== Cavia porcellus YWHAB (14_3_3 domain-containing protein) ==

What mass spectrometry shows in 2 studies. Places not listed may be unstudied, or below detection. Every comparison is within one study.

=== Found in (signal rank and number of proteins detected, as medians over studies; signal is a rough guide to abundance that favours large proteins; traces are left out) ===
• cochlea; #180 of 1300 (1 study)
• choroid; #950 of 6700 (1 study)
• sclera; #1200 of 6100 (1 study)
• retina; #1700 of 6600 (1 study)